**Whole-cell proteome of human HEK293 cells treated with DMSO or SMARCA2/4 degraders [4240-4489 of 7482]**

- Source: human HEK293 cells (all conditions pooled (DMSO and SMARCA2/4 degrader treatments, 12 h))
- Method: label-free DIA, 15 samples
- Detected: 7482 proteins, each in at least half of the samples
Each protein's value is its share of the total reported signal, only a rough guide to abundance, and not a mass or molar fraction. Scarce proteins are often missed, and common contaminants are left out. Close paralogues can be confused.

symbol	share (ppm)	detected_in
NFYB	25	14/15
DNMT3A	25	15/15
PDP1	25	15/15
KDM5A	25	15/15
ANKZF1	25	15/15
DCAF8	25	15/15
SLC20A1	25	15/15
CBR4	25	15/15
IPO11	25	15/15
CNOT8	25	15/15
CGN	25	15/15
ARHGAP1	24	15/15
AAMDC	24	15/15
TANC1	24	15/15
CDK13	24	15/15
FARP1	24	15/15
SPDL1	24	15/15
EFCAB14	24	15/15
PEX6	24	15/15
MCOLN3	24	15/15
GIT1	24	15/15
NAA35	24	15/15
ERC1	24	15/15
LACTB	24	15/15
XPO4	24	15/15
TBC1D23	24	15/15
SGF29	24	15/15
TP53BP2	24	15/15
STK11IP	24	15/15
POLE	24	15/15
TFAP2A	24	15/15
FAM234A	24	15/15
TMEM59	24	15/15
CTDP1	24	15/15
ITGA4	24	15/15
SPC25	24	15/15
INTS6	24	15/15
TAF2	24	15/15
MTERF3	24	15/15
MARS2	24	15/15
FNBP1	24	15/15
GALM	24	15/15
FAM169A	24	15/15
ATRX	24	15/15
DUSP3	24	13/15
DHPS	24	15/15
FUT8	24	15/15
ZNF768	24	15/15
FNTA	24	15/15
WDR74	24	15/15
MTMR1	24	15/15
VAC14	24	15/15
NEFM	24	15/15
TMA7	24	14/15
PKP3	24	15/15
STAM	24	15/15
UPF2	24	15/15
SLC39A11	24	15/15
WDR76	24	15/15
QDPR	24	13/15
STAU2	24	15/15
ANO10	24	15/15
UHRF2	24	15/15
NRBP1	24	15/15
NKAPD1	24	15/15
SLC30A5	24	15/15
BIRC6	24	15/15
DCP2	24	15/15
RTL8C	24	15/15
BID	24	15/15
PIP4K2B	24	15/15
ASPSCR1	24	15/15
CARNMT1	24	15/15
NSD3	24	15/15
PRR36	24	15/15
CYB5D2	24	15/15
USP20	24	15/15
STAM2	24	15/15
MED18	24	15/15
CDK7	24	15/15
BSDC1	24	15/15
LGALS8	24	15/15
RBPJ	24	15/15
PRKD2	24	15/15
RABIF	24	13/15
SENP1	24	15/15
RETREG2	24	15/15
CLASP2	24	15/15
PPP1R12C	24	15/15
RAB3B	24	15/15
MTRF1L	24	15/15
ABCC5	24	15/15
PITHD1	24	14/15
SMDT1	24	14/15
MTO1	24	15/15
UBE3A	24	15/15
ACADS	24	15/15
UCHL3	24	15/15
RAB29	24	14/15
MANEA	23	14/15
SLC16A2	23	15/15
FCGRT	23	14/15
MTNAP1	23	15/15
PIK3C3	23	15/15
ZNF644	23	15/15
PARD3	23	15/15
AGRN	23	15/15
STRN3	23	15/15
KLC1	23	15/15
TSPYL1	23	15/15
TPMT	23	15/15
CDK16	23	15/15
RUFY1	23	15/15
CDCA7L	23	15/15
TMOD1	23	15/15
ELP3	23	15/15
SIRT2	23	15/15
IQGAP3	23	15/15
PCSK6	23	15/15
CIP2A	23	15/15
TMEM104	23	15/15
KIRREL1	23	15/15
WWP2	23	15/15
BCL11A	23	15/15
ATP13A2	23	15/15
IFT27	23	14/15
EZH2	23	15/15
TMEM68	23	12/15
IGSF3	23	15/15
ARID4B	23	15/15
FBXO17	23	15/15
ITGA7	23	15/15
DENND10	23	15/15
SPAST	23	15/15
SNTB1	23	15/15
CLP1	23	15/15
AZGP1	23	14/15
EXOG	23	15/15
FTL	23	13/15
POLR2I	23	13/15
CLCN5	23	14/15
MRM2	23	14/15
ERCC2	23	14/15
UQCC4	23	14/15
LRRFIP2	23	15/15
MIB1	23	15/15
POU2F1	23	15/15
ZNF292	23	15/15
FARP2	23	15/15
ISCA2	23	15/15
SLC12A9	23	15/15
KLHL9	23	15/15
PRPSAP1	23	15/15
RREB1	23	15/15
DCAF13	23	15/15
PEA15	23	14/15
GALE	23	14/15
ANKHD1	23	15/15
METTL2B	23	15/15
MTF2	23	15/15
STX19	23	15/15
RPP40	23	15/15
SLC52A2	23	15/15
PIK3R1	23	15/15
NES	23	15/15
PDCL	23	15/15
VPS53	23	15/15
NCAPH2	23	15/15
TSC2	23	15/15
FAH	23	15/15
RAB2B	23	15/15
CDKN2AIPNL	23	15/15
TNRC6A	23	15/15
CHPF	23	14/15
FER	23	13/15
SPART	23	15/15
PARD6B	23	14/15
USP3	23	15/15
TLK2	23	15/15
SSU72	23	15/15
ZBTB10	23	15/15
HOOK1	23	15/15
GRIPAP1	23	15/15
ZNF787	23	15/15
BCORL1	23	15/15
GDAP2	23	15/15
PRDM2	23	15/15
GMNN	23	15/15
ATP11B	23	15/15
PSEN1	23	14/15
CPNE8	23	15/15
EIF2B2	23	15/15
GPHN	23	15/15
DDX55	23	15/15
STARD3	23	15/15
HIRA	23	15/15
NSMCE4A	23	15/15
ATP9B	23	15/15
DNLZ	23	15/15
ZSWIM8	23	15/15
MON2	23	15/15
DBR1	23	15/15
SETD1A	23	15/15
DROSHA	23	15/15
GMPPA	23	15/15
ANAPC4	23	15/15
MED15	23	15/15
CCDC43	23	15/15
ARAF	23	15/15
GGT7	23	15/15
FAM91A1	23	15/15
TMEM208	23	15/15
GTPBP2	23	15/15
LRRC8E	23	15/15
PRKCI	23	15/15
ITPRIP	23	15/15
ZCCHC9	23	15/15
STK39	23	15/15
KAT6A	23	15/15
CENPC	23	15/15
SETD3	23	15/15
AAGAB	22	14/15
COX19	22	15/15
GPR180	22	15/15
MSI1	22	15/15
RABEP1	22	15/15
P3H2	22	15/15
SNX4	22	15/15
NELFA	22	15/15
TMEM161A	22	15/15
EBAG9	22	15/15
TRMT1	22	15/15
ATAD2B	22	15/15
CUTC	22	15/15
ZNF800	22	15/15
NRP1	22	15/15
DCBLD2	22	15/15
FILIP1	22	15/15
ARRDC1	22	15/15
CLDN1	22	15/15
PRKAR2B	22	15/15
CUSTOS	22	15/15
FYTTD1	22	15/15
CCDC97	22	15/15
L3MBTL3	22	15/15
STXBP4	22	15/15
TUBGCP4	22	13/15
MIGA1	22	15/15
RAMAC	22	13/15
AFG1L	22	13/15